== Phosphoglucomutase 1 (PGM1), Canis lupus ==

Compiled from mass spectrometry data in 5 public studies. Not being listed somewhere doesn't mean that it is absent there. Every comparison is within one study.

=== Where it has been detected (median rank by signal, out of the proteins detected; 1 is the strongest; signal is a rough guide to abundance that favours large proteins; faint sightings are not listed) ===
* SI-6 cells (Canis lupus familiaris with Influenza A virus); rank 290 of 1300 (1 study)
* MDCK cells (Canis lupus familiaris with Influenza A virus); rank 310 of 1300 (1 study)
* mammary tumor; rank 460 of 2000 (1 study)
* endothelial colony-forming cells; rank 1100 of 7200 (1 study)

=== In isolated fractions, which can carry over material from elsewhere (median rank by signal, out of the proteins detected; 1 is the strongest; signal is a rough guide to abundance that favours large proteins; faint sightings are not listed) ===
* adipose-derived mesenchymal stem cells, culture medium; rank 170 of 770 (1 study)
* cecum, mucus; rank 720 of 2700 (1 study)
* proximal colon, mucus; rank 800 of 3200 (1 study)
* distal colon, mucus; rank 860 of 3600 (1 study)